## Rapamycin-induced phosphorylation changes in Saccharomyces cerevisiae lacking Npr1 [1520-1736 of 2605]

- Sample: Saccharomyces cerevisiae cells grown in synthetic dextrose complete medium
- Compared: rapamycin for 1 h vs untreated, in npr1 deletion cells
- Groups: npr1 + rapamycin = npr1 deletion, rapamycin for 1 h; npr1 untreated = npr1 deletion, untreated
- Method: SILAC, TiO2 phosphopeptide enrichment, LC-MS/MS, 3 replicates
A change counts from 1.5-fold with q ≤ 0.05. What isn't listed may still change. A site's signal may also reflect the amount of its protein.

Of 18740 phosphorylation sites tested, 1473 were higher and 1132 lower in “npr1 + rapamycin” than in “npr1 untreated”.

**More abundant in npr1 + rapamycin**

| symbol | residue | accession | protein name | fold | consistent replicates |
| --- | --- | --- | --- | --- | --- |
| WHI2 | T352 | P12611 | Growth regulation protein | 1.9x | 3/3 |
| DNF2 | S1542 | Q12675 | Phospholipid-transporting ATPase DNF2 | 1.9x | 3/3 |
| XBP1 | S146 | P40489 | Transcriptional repressor XBP1 | 1.9x | 2/2 |
| GIS1 | S734 | Q03833 | Transcriptional activator/repressor GIS1 | 1.9x | 3/3 |
| ICS2 | S41 | P38284 | Increased copper sensitivity protein 2 | 1.9x | 3/3 |
| TIF4631 | S522 | P39935 | Eukaryotic initiation factor 4F subunit p150 | 1.9x | 3/3 |
| SDS24 | S94 | P38314 | Protein SDS24 | 1.9x | 3/3 |
| YKR018C | T193 | P36114 | IML2-like protein YKR018C | 1.9x | 2/2 |
| ECM30 | S504 | Q06673 | Protein ECM30 | 1.9x | 2/2 |
| PTK2 | S774 | P47116 | Serine/threonine-protein kinase PTK2/STK2 | 1.9x | 3/3 |
| TIF35 | S178 | Q04067 | Eukaryotic translation initiation factor 3 subunit G | 1.9x | 3/3 |
| NAB6 | S1060 | Q03735 | RNA-binding protein NAB6 | 1.9x | 2/2 |
| GAL11 | T820 | P19659 | Mediator of RNA polymerase II transcription subunit 15 | 1.9x | 3/3 |
| LAM5 | S106 | P43560 | Membrane-anchored lipid-binding protein LAM5 | 1.9x | 3/3 |
| YNL144C | S503 | P53907 | Uncharacterized protein YNL144C | 1.9x | 3/3 |
| CBF1 | T138 | P17106 | Centromere-binding protein 1 | 1.9x | 3/3 |
| GIS1 | S425 | Q03833 | Transcriptional activator/repressor GIS1 | 1.9x | 3/3 |
| SRO9 | T92 | P25567 | RNA-binding protein SRO9 | 1.9x | 3/3 |
| YHR097C | T205 | P38809 | Uncharacterized protein YHR097C | 1.9x | 3/3 |
| MON1 | S176 | P53129 | Vacuolar fusion protein MON1 | 1.9x | 2/2 |
| TFG1 | S41 | P41895 | Transcription initiation factor IIF subunit alpha | 1.9x | 3/3 |
| YGR126W | T93 | P53274 | Uncharacterized protein YGR126W | 1.9x | 3/3 |
| UBX7 | S376 | P38349 | UBX domain-containing protein 7 | 1.9x | 3/3 |
| NTE1 | S631 | Q04958 | Lysophospholipase NTE1 | 1.9x | 3/3 |
| YNL046W | S65 | P53956 | Uncharacterized endoplasmic reticulum membrane protein YNL046W | 1.9x | 2/2 |
| NTH1 | S186 | P32356 | Cytosolic neutral trehalase | 1.9x | 3/3 |
| SRO9 | T38 | P25567 | RNA-binding protein SRO9 | 1.9x | 2/2 |
| VNX1 | T26 | P42839 | Low affinity vacuolar monovalent cation/H(+) antiporter | 1.9x | 3/3 |
| TDA1 | S543 | Q03533 | Serine/threonine-protein kinase TDA1 | 1.9x | 3/3 |
| MSN4 | S100 | P33749 | Zinc finger protein MSN4 | 1.9x | 2/2 |
| YOX1 | S58 | P34161 | Homeobox protein YOX1 | 1.9x | 3/3 |
| PIN4 | S194 | P34217 | RNA-binding protein PIN4 | 1.9x | 3/3 |
| SEG1 | S100 | Q04279 | Eisosome protein SEG1 | 1.9x | 3/3 |
| MLF3 | S306 | P32047 | Protein MLF3 | 1.9x | 3/3 |
| VPS34 | S451 | P22543 | Phosphatidylinositol 3-kinase VPS34 | 1.9x | 3/3 |
| TCO89 | S549 | Q08921 | Target of rapamycin complex 1 subunit TCO89 | 1.9x | 3/3 |
| TDA9 | S603 | Q04545 | Probable transcription factor TDA9 | 1.9x | 3/3 |
| YLR257W | S197 | Q06146 | Uncharacterized protein YLR257W | 1.9x | 3/3 |
| IMP2' | S32 | P32351 | Sugar utilization regulatory protein IMP2 | 1.9x | 2/2 |
| IML1 | T743 | P47170 | Vacuolar membrane-associated protein IML1 | 1.9x | 3/3 |
| PGD1 | S191 | P40356 | Mediator of RNA polymerase II transcription subunit 3 | 1.9x | 3/3 |
| CMR3 | S205 | Q12145 | Zinc finger protein CRM3 | 1.9x | 3/3 |
| TSL1 | S79 | P38427 | Trehalose synthase complex regulatory subunit TSL1 | 1.9x | 3/3 |
| PTK2 | S623 | P47116 | Serine/threonine-protein kinase PTK2/STK2 | 1.9x | 3/3 |
| GPT2 | S668 | P36148 | Glycerol-3-phosphate O-acyltransferase 2 | 1.9x | 3/3 |
| DNF3 | S699 | Q12674 | Probable phospholipid-transporting ATPase DNF3 | 1.9x | 3/3 |
| YMR196W | S197 | Q04336 | Uncharacterized protein YMR196W | 1.9x | 3/3 |
| GIS1 | S374 | Q03833 | Transcriptional activator/repressor GIS1 | 1.9x | 3/3 |
| GLO3 | S327 | P38682 | ADP-ribosylation factor GTPase-activating protein GLO3 | 1.9x | 2/2 |
| LAM4 | T195 | P38800 | Membrane-anchored lipid-binding protein LAM4 | 1.9x | 2/2 |
| VPS27 | S155 | P40343 | Vacuolar protein sorting-associated protein 27 | 1.9x | 3/3 |
| RSA1 | S182 | Q08932 | Ribosome assembly 1 protein | 1.9x | 3/3 |
| SML1 | S87 | Q04964 | Ribonucleotide reductase inhibitor protein SML1 | 1.9x | 3/3 |
| DCS1 | T66 | Q06151 | m7GpppX diphosphatase | 1.9x | 3/3 |
| GIS1 | T405 | Q03833 | Transcriptional activator/repressor GIS1 | 1.9x | 3/3 |
| PXR1 | S230 | P53335 | Protein PXR1 | 1.9x | 3/3 |
| GCD2 | T21 | P12754 | Translation initiation factor eIF2B subunit delta | 1.9x | 3/3 |
| PFK2 | S166 | P16862 | ATP-dependent 6-phosphofructokinase subunit beta | 1.9x | 3/3 |
| UGA1 | S90 | P17649 | 4-aminobutyrate aminotransferase | 1.9x | 3/3 |
| PKH1 | S426 | Q03407 | Serine/threonine-protein kinase PKH1 | 1.9x | 2/2 |
| GCD2 | S8 | P12754 | Translation initiation factor eIF2B subunit delta | 1.9x | 3/3 |
| YAK1 | S240 | P14680 | Dual specificity protein kinase YAK1 | 1.9x | 3/3 |
| NVJ2 | S676 | Q06833 | Nucleus-vacuole junction protein 2 | 1.9x | 3/3 |
| AFR1 | S526 | P33304 | Protein AFR1 | 1.9x | 3/3 |
| RCN2 | T132 | Q12044 | Regulator of calcineurin 2 | 1.9x | 3/3 |
| EXO84 | S287 | P38261 | Exocyst complex component EXO84 | 1.9x | 2/2 |
| YFR016C | T49 | P43597 | Uncharacterized protein YFR016C | 1.9x | 3/3 |
| AVT4 | S60 | P50944 | Vacuolar amino acid transporter 4 | 1.9x | 3/3 |
| CHO2 | S14 | P05374 | Phosphatidylethanolamine N-methyltransferase | 1.9x | 2/2 |
| NRG1 | S111 | Q03125 | Transcriptional regulator NRG1 | 1.9x | 2/2 |
| YER079W | S60 | P40052 | Uncharacterized protein YER079W | 1.9x | 3/3 |
| ESL2 | S153 | P36168 | EST/SMG-like protein 2 | 1.9x | 2/2 |
| VPS54 | S72 | Q12071 | Vacuolar protein sorting-associated protein 54 | 1.8x | 3/3 |
| TOP2 | S1310 | P06786 | DNA topoisomerase 2 | 1.8x | 3/3 |
| TIF4632 | S322 | P39936 | Eukaryotic initiation factor 4F subunit p130 | 1.8x | 2/2 |
| PPZ1 | S265 | P26570 | Serine/threonine-protein phosphatase PP-Z1 | 1.8x | 3/3 |
| ALY2 | S176 | P47029 | Arrestin-related trafficking adapter 3 | 1.8x | 2/2 |
| PRK1 | S507 | P40494 | Actin-regulating kinase PRK1 | 1.8x | 2/2 |
| NET1 | S56 | P47035 | Nucleolar protein NET1 | 1.8x | 3/3 |
| BUD6 | S348 | P41697 | Bud site selection protein 6 | 1.8x | 3/3 |
| STP3 | S19 | Q05937 | Zinc finger protein STP3 | 1.8x | 3/3 |
| HAP1 | S1073 | P0CE41 | Heme-responsive zinc finger transcription factor HAP1 | 1.8x | 2/2 |
| BUD22 | S462 | Q04347 | Bud site selection protein 22 | 1.8x | 2/2 |
| ATP11 | S109 | P32453 | Protein ATP11, mitochondrial | 1.8x | 2/2 |
| PXL1 | S124 | P36166 | Paxillin-like protein 1 | 1.8x | 3/3 |
| PXL1 | T301 | P36166 | Paxillin-like protein 1 | 1.8x | 3/3 |
| SML1 | T27 | Q04964 | Ribonucleotide reductase inhibitor protein SML1 | 1.8x | 3/3 |
| LAM6 | S58 | Q08001 | Membrane-anchored lipid-binding protein LAM6 | 1.8x | 3/3 |
| GCD2 | S10 | P12754 | Translation initiation factor eIF2B subunit delta | 1.8x | 2/2 |
| PSK1 | S601 | P31374 | Serine/threonine-protein kinase PSK1 | 1.8x | 2/2 |
| CYK3 | S83 | Q07533 | Cytokinesis protein 3 | 1.8x | 2/2 |
| DOT6 | T602 | P40059 | Transcriptional regulatory protein DOT6 | 1.8x | 3/3 |
| DEF1 | S226 | P35732 | RNA polymerase II degradation factor 1 | 1.8x | 2/2 |
| IMP2' | T24 | P32351 | Sugar utilization regulatory protein IMP2 | 1.8x | 2/2 |
| CRM2 | T96 | Q12275 | Homeostatic regulator of DAG | 1.8x | 3/3 |
| SYH1 | S355 | Q02875 | SMY2 homolog 2 | 1.8x | 3/3 |
| TAP42 | T282 | Q04372 | Type 2A phosphatase-associated protein 42 | 1.8x | 3/3 |
| CRP1 | S126 | P38845 | Cruciform DNA-recognizing protein 1 | 1.8x | 3/3 |
| DOT6 | S297 | P40059 | Transcriptional regulatory protein DOT6 | 1.8x | 3/3 |
| YLR257W | T68 | Q06146 | Uncharacterized protein YLR257W | 1.8x | 3/3 |
| MSN2 | T105 | P33748 | Zinc finger protein MSN2 | 1.8x | 2/2 |
| ATG13 | S348 | Q06628 | Autophagy-related protein 13 | 1.8x | 3/3 |
| AFT1 | S56 | P22149 | Iron-regulated transcriptional activator AFT1 | 1.8x | 3/3 |
| MSN4 | T323 | P33749 | Zinc finger protein MSN4 | 1.8x | 3/3 |
| RTG3 | S376 | P38165 | Retrograde regulation protein 3 | 1.8x | 2/2 |
| SML1 | S75 | Q04964 | Ribonucleotide reductase inhibitor protein SML1 | 1.8x | 3/3 |
| IGO2 | S9 | Q9P305 | mRNA stability protein IGO2 | 1.8x | 2/2 |
| PTK2 | S65 | P47116 | Serine/threonine-protein kinase PTK2/STK2 | 1.8x | 2/2 |

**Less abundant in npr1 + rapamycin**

| symbol | residue | protein id | protein name | fold | consistent replicates |
| --- | --- | --- | --- | --- | --- |
| CDC6 | T23 | P09119 | Cell division control protein 6 | 1.7x | 3/3 |
| SCH9 | S163 | P11792 | Serine/threonine-protein kinase SCH9 | 1.7x | 3/3 |
| SEC3 | S3 | P33332 | Exocyst complex component SEC3 | 1.7x | 3/3 |
| TPO3 | S55 | Q06451 | Polyamine transporter 3 | 1.7x | 3/3 |
| SEC16 | S2150 | P48415 | COPII coat assembly protein SEC16 | 1.7x | 2/2 |
| SIR4 | T739 | P11978 | Regulatory protein SIR4 | 1.7x | 2/2 |
| MES1 | T435 | P00958 | Methionine--tRNA ligase, cytoplasmic | 1.7x | 3/3 |
| SEG2 | S866 | P34250 | Eisosome protein SEG2 | 1.7x | 2/2 |
| KCS1 | S566 | Q12494 | Inositol hexakisphosphate kinase 1 | 1.7x | 3/3 |
| FUI1 | S32 | P38196 | Uridine permease | 1.7x | 3/3 |
| EAP1 | S338 | P36041 | Protein EAP1 | 1.7x | 2/2 |
| PDR12 | S3 | Q02785 | ATP-dependent permease PDR12 | 1.7x | 3/3 |
| LIF1 | T271 | P53150 | Non-homologous end-joining factor LIF1 | 1.7x | 2/2 |
| SPT16 | S473 | P32558 | FACT complex subunit SPT16 | 1.7x | 3/3 |
| NUP1 | S767 | P20676 | Nucleoporin NUP1 | 1.7x | 2/2 |
| RAS1 | T219 | P01119 | Ras-like protein 1 | 1.7x | 3/3 |
| GIN4 | S518 | Q12263 | Serine/threonine-protein kinase GIN4 | 1.7x | 3/3 |
| STE20 | S338 | Q03497 | Serine/threonine-protein kinase STE20 | 1.7x | 2/2 |
| ZDS2 | S304 | P54786 | Protein ZDS2 | 1.7x | 2/2 |
| BIT61 | S164 | P47041 | Target of rapamycin complex 2 subunit BIT61 | 1.7x | 3/3 |
| FUI1 | S56 | P38196 | Uridine permease | 1.7x | 3/3 |
| TRM8 | S7 | Q12009 | tRNA (guanine-N(7)-)-methyltransferase | 1.7x | 3/3 |
| PMD1 | S881 | P32634 | Negative regulator of sporulation PMD1 | 1.7x | 3/3 |
| GPH1 | T31 | P06738 | Glycogen phosphorylase | 1.7x | 3/3 |
| NUP159 | S674 | P40477 | Nucleoporin NUP159 | 1.7x | 3/3 |
| NUG1 | S470 | P40010 | Nuclear GTP-binding protein NUG1 | 1.7x | 3/3 |
| NUP159 | S819 | P40477 | Nucleoporin NUP159 | 1.7x | 3/3 |
| RPH1 | S561 | P39956 | DNA damage-responsive transcriptional repressor RPH1 | 1.7x | 3/3 |
| YDR222W | S326 | Q04925 | SVF1-like protein YDR222W | 1.7x | 3/3 |
| SSK2 | S118 | P53599 | MAP kinase kinase kinase SSK2 | 1.7x | 3/3 |
| BFA1 | S453 | P47113 | Mitotic check point protein BFA1 | 1.7x | 2/2 |
| ASK1 | S250 | P35734 | DASH complex subunit ASK1 | 1.7x | 2/2 |
| ECM1 | S39 | P39715 | Shuttling pre-60S factor ECM1 | 1.7x | 3/3 |
| TFC1 | S114 | P32367 | Transcription factor tau 95 kDa subunit | 1.7x | 2/2 |
| GDS1 | T363 | P41913 | Protein GDS1 | 1.7x | 3/3 |
| KIN2 | S748 | P13186 | Serine/threonine-protein kinase KIN2 | 1.7x | 3/3 |
| INN1 | S388 | P53901 | Ingression protein 1 | 1.7x | 3/3 |
| EMP65 | S22 | P40085 | Endoplasmic reticulum membrane protein 65 | 1.7x | 2/2 |
| MEX67 | S129 | Q99257 | mRNA export factor MEX67 | 1.7x | 2/2 |
| PDR12 | S2 | Q02785 | ATP-dependent permease PDR12 | 1.7x | 3/3 |
| NOG2 | S155 | P53742 | Nucleolar GTP-binding protein 2 | 1.7x | 3/3 |
| KRE33 | S1010 | P53914 | RNA cytidine acetyltransferase | 1.7x | 2/2 |
| GIC1 | S173 | P38785 | GTPase-interacting component 1 | 1.7x | 2/2 |
| MSH6 | S145 | Q03834 | DNA mismatch repair protein MSH6 | 1.7x | 3/3 |
| HRK1 | S47 | Q08732 | Serine/threonine-protein kinase HRK1 | 1.7x | 3/3 |
| MSG5 | S409 | P38590 | Tyrosine-protein phosphatase MSG5 | 1.7x | 3/3 |
| VRP1 | S720 | P37370 | Verprolin | 1.7x | 3/3 |
| UBC9 | S3 | P50623 | SUMO-conjugating enzyme UBC9 | 1.7x | 2/2 |
| NUP1 | S157 | P20676 | Nucleoporin NUP1 | 1.7x | 3/3 |
| STU2 | S634 | P46675 | Protein STU2 | 1.7x | 2/2 |
| GIN4 | S429 | Q12263 | Serine/threonine-protein kinase GIN4 | 1.7x | 3/3 |
| EBP2 | S73 | P36049 | rRNA-processing protein EBP2 | 1.7x | 2/2 |
| TCO89 | S144 | Q08921 | Target of rapamycin complex 1 subunit TCO89 | 1.7x | 3/3 |
| SLD2 | S150 | P34252 | DNA replication regulator SLD2 | 1.7x | 3/3 |
| NOP58 | S27 | Q12499 | Nucleolar protein 58 | 1.7x | 2/2 |
| SPP41 | S950 | P38904 | Protein SPP41 | 1.7x | 3/3 |
| TOM71 | S55 | P38825 | Protein TOM71 | 1.7x | 3/3 |
| FMP42 | S269 | Q04991 | Protein FMP42 | 1.7x | 3/3 |
| BCK1 | S435 | Q01389 | Serine/threonine-protein kinase BCK1/SLK1/SSP31 | 1.7x | 3/3 |
| LRE1 | S393 | P25579 | Laminarase-resistance protein LRE1 | 1.7x | 3/3 |
| APM4 | S161 | Q99186 | AP-2 complex subunit mu | 1.7x | 3/3 |
| MAF1 | S209 | P41910 | Repressor of RNA polymerase III transcription MAF1 | 1.7x | 2/2 |
| GIN4 | T434 | Q12263 | Serine/threonine-protein kinase GIN4 | 1.7x | 2/2 |
| YIR035C | S197 | P40579 | Uncharacterized oxidoreductase YIR035C | 1.7x | 2/2 |
| PMA1 | S10 | P05030 | Plasma membrane ATPase 1 | 1.7x | 3/3 |
| STE20 | T773 | Q03497 | Serine/threonine-protein kinase STE20 | 1.7x | 3/3 |
| TOS4 | S8 | Q06266 | Protein TOS4 | 1.7x | 3/3 |
| YDR391C | S2 | Q04170 | Uncharacterized protein YDR391C | 1.7x | 3/3 |
| PMA1 | S12 | P05030 | Plasma membrane ATPase 1 | 1.7x | 3/3 |
| GLN3 | S562 | P18494 | Nitrogen regulatory protein GLN3 | 1.7x | 2/2 |
| YOX1 | S302 | P34161 | Homeobox protein YOX1 | 1.7x | 3/3 |
| MSN2 | S625 | P33748 | Zinc finger protein MSN2 | 1.7x | 2/2 |
| BZZ1 | S463 | P38822 | Protein BZZ1 | 1.7x | 2/2 |
| SLY1 | S541 | P22213 | Protein SLY1 | 1.7x | 2/2 |
| HSP26 | S208 | P15992 | Heat shock protein 26 | 1.7x | 3/3 |
| GCD1 | S296 | P09032 | Translation initiation factor eIF2B subunit gamma | 1.7x | 3/3 |
| WHI5 | S288 | Q12416 | G1-specific transcriptional repressor WHI5 | 1.7x | 3/3 |
| LDB19 | S117 | Q12502 | Protein LDB19 | 1.7x | 3/3 |
| MTC1 | S273 | P47018 | Maintenance of telomere capping protein 1 | 1.7x | 3/3 |
| SUP35 | S148 | P05453 | Eukaryotic peptide chain release factor GTP-binding subunit | 1.7x | 3/3 |
| RTC1 | S2 | Q08281 | Restriction of telomere capping protein 1 | 1.7x | 3/3 |
| SST2 | S380 | P11972 | Protein SST2 | 1.7x | 3/3 |
| STM1 | S41 | P39015 | Suppressor protein STM1 | 1.7x | 2/2 |
| SFG1 | S189 | Q12507 | Superficial pseudohyphal growth protein 1 | 1.7x | 3/3 |
| VSB1 | S37 | P53273 | Vacuolar basic amino acid transporter VSB1 | 1.7x | 3/3 |
| TOM1 | T232 | Q03280 | E3 ubiquitin-protein ligase TOM1 | 1.7x | 3/3 |
| TDA9 | S563 | Q04545 | Probable transcription factor TDA9 | 1.7x | 3/3 |
| UBP10 | S263 | P53874 | Ubiquitin carboxyl-terminal hydrolase 10 | 1.7x | 3/3 |
| GDS1 | S382 | P41913 | Protein GDS1 | 1.7x | 3/3 |
| KIN4 | S395 | Q01919 | Serine/threonine-protein kinase KIN4 | 1.7x | 3/3 |
| FAB1 | S75 | P34756 | 1-phosphatidylinositol 3-phosphate 5-kinase FAB1 | 1.6x | 2/2 |
| BAP2 | S76 | P38084 | Leu/Val/Ile amino-acid permease | 1.6x | 3/3 |
| SLD2 | S151 | P34252 | DNA replication regulator SLD2 | 1.6x | 2/2 |
| PAN1 | S1219 | P32521 | Actin cytoskeleton-regulatory complex protein PAN1 | 1.6x | 3/3 |
| ARE2 | S176 | P53629 | Sterol O-acyltransferase 2 | 1.6x | 3/3 |
| NOP8 | S390 | Q08287 | 60S ribosome subunit biogenesis protein NOP8 | 1.6x | 3/3 |
| ACC1 | S5 | Q00955 | Acetyl-CoA carboxylase | 1.6x | 3/3 |
| NET1 | S1164 | P47035 | Nucleolar protein NET1 | 1.6x | 3/3 |
| PRE2 | S9 | P30656 | Proteasome subunit beta type-5 | 1.6x | 3/3 |
| KCS1 | S471 | Q12494 | Inositol hexakisphosphate kinase 1 | 1.6x | 3/3 |
| SHE3 | S343 | P38272 | SWI5-dependent HO expression protein 3 | 1.6x | 3/3 |
| URA2 | S1849 | P07259 | Multifunctional protein URA2 | 1.6x | 3/3 |
| SPP1 | S2 | Q03012 | COMPASS component SPP1 | 1.6x | 3/3 |
| MCM3 | S801 | P24279 | DNA replication licensing factor MCM3 | 1.6x | 3/3 |
| RPS3 | T231 | P05750 | Small ribosomal subunit protein uS3 | 1.6x | 3/3 |
| SLD3 | T644 | P53135 | DNA replication regulator SLD3 | 1.6x | 2/2 |
| TOS4 | S77 | Q06266 | Protein TOS4 | 1.6x | 3/3 |
| SCY1 | T708 | P53009 | Protein kinase-like protein SCY1 | 1.6x | 3/3 |
| ECM25 | S404 | P32525 | Protein ECM25 | 1.6x | 3/3 |